Title: RCN2 Regulator of calcineurin 2 in Saccharomyces cerevisiae [Q12044]

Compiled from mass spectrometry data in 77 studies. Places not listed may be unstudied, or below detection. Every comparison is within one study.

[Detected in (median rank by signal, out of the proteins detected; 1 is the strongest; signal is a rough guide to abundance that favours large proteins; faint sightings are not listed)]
- meiotic cells  no. 540 of 2600 (1 study)
- colonies  no. 570 of 2500 (1 study)
- cultured cells  no. 1300 of 3300 (69 studies, middle half 900 to 1500)

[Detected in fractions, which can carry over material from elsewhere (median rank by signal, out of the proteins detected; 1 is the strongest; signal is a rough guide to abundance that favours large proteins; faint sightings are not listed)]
- cultured cells, soluble fraction  no. 730 of 2700 (1 study)

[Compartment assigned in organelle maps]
- cytosol  yeast cells

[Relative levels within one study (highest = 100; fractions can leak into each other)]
- fractions of cultured cells: 30 kDa filter retentate 100, 50 kDa filter retentate 78, 100 kDa filter retentate 34
- fractions of cultured cells: cytosol 100, 1,000 g pellet 14, 12,000 g pellet 14, 3,000 g pellet 13, down to 6,000 g pellet 11

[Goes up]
- wild-type Saccharomyces cerevisiae cells grown in SCD medium | tunicamycin (4 h) vs untreated | 4.2x (n=4)
- wild-type Saccharomyces cerevisiae cells grown in SCD medium | tunicamycin (2 h) vs untreated | 1.8x (n=4)
- wild-type Saccharomyces cerevisiae cells grown in SCD medium | rpn4 deletion vs wild type, both untreated | 1.6x (n=4)
- wild-type Saccharomyces cerevisiae cells grown in SCD medium | tunicamycin (4 h) vs untreated, in rpn4 deletion cells | 2.6x (n=4)
- Saccharomyces cerevisiae cultures (total lysate) | 42 °C for 30 min vs 25 °C | 2.6x (n=3)
- soluble fraction of Saccharomyces cerevisiae cultures | 37 °C for 30 min vs 25 °C | 2.8x (n=6)
- soluble fraction of Saccharomyces cerevisiae cultures | 42 °C for 30 min vs 25 °C | 2.4x (n=6)
- BY4741 yeast cells | NatB catalytic subunit (naa20) knockout vs wild type, both in synthetic complete medium at 30 °C | 1.9x (n=4)
- Saccharomyces cerevisiae cells in culture, treated with bortezomib | heat stress 37 °C for 30 min vs 25 °C, both with bortezomib | 1.9x (n=3)
- Saccharomyces cerevisiae cells | 42 °C for 60 min vs 25 °C, wild type | 1.8x (n=3)
- Saccharomyces cerevisiae cells | 42 °C for 60 min vs 25 °C, Hsf1-depleted Msn2/4-deleted cells | 2.8x (n=3)
- Saccharomyces cerevisiae cells | 37 °C for 60 min vs 25 °C, Hsf1-depleted Msn2/4-deleted cells | 2.4x (n=3)
- Saccharomyces cerevisiae anchor-away strain cells | 42 °C for 30 min vs 25 °C, Hsf1-depleted Msn2/4-deleted cells | 4.3x (n=3)
- Saccharomyces cerevisiae anchor-away strain cells | Hsf1 depletion with Msn2/Msn4 deletion vs control strain, at 42 °C for 30 min | 1.8x (n=3)
- exponentially growing Saccharomyces cerevisiae W303 cells in YEPD medium at 25 °C | ubc4 deletion vs wild type | 1.3x (n=3)
- Saccharomyces cerevisiae BY4741 cells | 2 h glycerol at 37°C vs glucose, wild type | 1.6x (n=4)
- whole-cell homogenate of Saccharomyces cerevisiae (strain SSY122) cells grown in SCD medium | 8 mM DTT (2 h) vs untreated | 3.8x (n=3)
- whole-cell homogenate of Saccharomyces cerevisiae (strain SSY122) cells grown in SCD medium | 2 ug/ml tunicamycin (3 h) vs untreated | 3.2x (n=3)
- Saccharomyces cerevisiae cells | ethanol vs glucose as carbon source, wild type | 1.6x (n=4)
- haploid Saccharomyces cerevisiae cells grown in SCD medium | prior heat shock vs no heat shock, 1 h glucose starvation | 2.2x (n=4)
- haploid Saccharomyces cerevisiae cells grown in SCD medium | prior heat shock vs no heat shock, 1 h glucose starvation with antimycin A | 1.6x (n=4)

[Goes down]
- whole-cell extract of alpha-factor G1-arrested Saccharomyces cerevisiae cells | Zeocin vs untreated, in arp8 deletion cells | 1.3x (n=3)
- Saccharomyces cerevisiae cells | 2 h recovery vs YPE growth, wild type | 1.9x (n=3)

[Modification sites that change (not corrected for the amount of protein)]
- S110 phosphorylation (Q12044): Saccharomyces cerevisiae cells grown in synthetic dextrose complete medium | rapamycin for 1 h vs untreated, in npr1 deletion cells | 1.6x higher (n=3)
- S110 phosphorylation (Q12044): Saccharomyces cerevisiae cells grown in SD medium | heat shock vs exponential growth, both untreated | quantified only in exponential untreated (n=3)
- S110 phosphorylation (Q12044): Saccharomyces cerevisiae BY4741 cells | starvation vs exponential growth | 1.6x higher (n=2)
- S152 phosphorylation (Q12044): Saccharomyces cerevisiae cells grown in synthetic dextrose complete medium | rapamycin for 1 h vs untreated, in npr1 deletion cells | 1.6x higher (n=3)
- S152 phosphorylation (Q12044): Saccharomyces cerevisiae cells grown in SD medium | 8 days of starvation vs exponential growth, both untreated | 4.6x lower (n=3)
- S152 phosphorylation (Q12044): Saccharomyces cerevisiae BY4741 cells | starvation vs exponential growth | 2.9x lower (n=2)
- S156 phosphorylation (Q12044): Saccharomyces cerevisiae cells grown in SD medium | 8 days of starvation vs exponential growth, both untreated | 2.2x higher (n=3)
- S156 phosphorylation (Q12044): Saccharomyces cerevisiae wild-type cells grown in synthetic dextrose complete medium | nitrogen starvation vs exponential growth, wild type | 1.5x lower (n=6)
- S157 phosphorylation (Q12044): Saccharomyces cerevisiae cells grown in synthetic dextrose complete medium | rapamycin for 1 h vs untreated, in npr1 deletion cells | 2.5x lower (n=3)
- S157 phosphorylation (Q12044): Saccharomyces cerevisiae wild-type cells grown in synthetic dextrose complete medium | nitrogen starvation vs exponential growth, wild type | 1.7x lower (n=6)
- S157 phosphorylation (Q12044): Saccharomyces cerevisiae BY4741 cells | starvation vs exponential growth | 6.4x lower (n=2)
- S160 phosphorylation (Q12044): Saccharomyces cerevisiae cells grown in synthetic dextrose complete medium | rapamycin for 1 h vs untreated, in npr1 deletion cells | 1.6x higher (n=3)
- S160 phosphorylation (Q12044): Saccharomyces cerevisiae cells grown in SD medium | 8 days of starvation vs exponential growth, both untreated | 3.8x lower (n=3)
- S160 phosphorylation (Q12044): Saccharomyces cerevisiae BY4741 cells | starvation vs exponential growth | 5.3x lower (n=2)
- S174 phosphorylation (Q12044): Saccharomyces cerevisiae cells grown in synthetic dextrose complete medium | rapamycin for 1 h vs untreated, in npr1 deletion cells | 5.5x lower (n=3)
- S174 phosphorylation (Q12044): Saccharomyces cerevisiae wild-type cells grown in synthetic dextrose complete medium | nitrogen starvation vs exponential growth, wild type | 3.4x lower (n=6)
- S183 phosphorylation (Q12044): Saccharomyces cerevisiae cells grown in SD medium | PKA inhibitor vs untreated, in exponential growth | 3.9x lower (n=3)
- S187 phosphorylation (Q12044): Saccharomyces cerevisiae cells grown in SD medium | 8 days of starvation vs exponential growth, both untreated | 5.6x higher (n=3)
- S188 phosphorylation (Q12044): Saccharomyces cerevisiae cells grown in synthetic dextrose complete medium | rapamycin for 1 h vs untreated, in npr1 deletion cells | 1.5x higher (n=3)
- S188 phosphorylation (Q12044): W303 Saccharomyces cerevisiae cells synchronized in G1 with alpha factor and released | nocodazole mitotic arrest (90 min) vs early S-phase (30 min) after release from G1 | 1.3x lower (n=3)
- S188 phosphorylation (Q12044): Saccharomyces cerevisiae BY4741 cells | starvation vs exponential growth | 4.4x higher (n=2)
- S193 phosphorylation (Q12044): Saccharomyces cerevisiae BY4741 cells | starvation vs exponential growth | 9.4x lower (n=2)
- S198 phosphorylation (Q12044): Saccharomyces cerevisiae BY4741 cells | starvation vs exponential growth | 9.2x higher (n=2)
- S201 phosphorylation (Q12044): Saccharomyces cerevisiae cells grown in SD medium | heat shock vs exponential growth, both untreated | 4.2x lower (n=3)
- S201 phosphorylation (Q12044): Saccharomyces cerevisiae BY4741 cells | starvation vs exponential growth | 7.1x higher (n=2)
- S255 phosphorylation (Q12044): Saccharomyces cerevisiae BY4741 cells | starvation vs exponential growth | 4.3x lower (n=2)
- T132 phosphorylation (Q12044): Saccharomyces cerevisiae cells grown in synthetic dextrose complete medium | rapamycin for 1 h vs untreated, in npr1 deletion cells | 1.9x higher (n=3)
- T132 phosphorylation (Q12044): Saccharomyces cerevisiae BY4741 cells | starvation vs exponential growth | 2.6x higher (n=2)
- T189 phosphorylation (Q12044): Saccharomyces cerevisiae BY4741 cells | starvation vs exponential growth | 17x lower (n=2)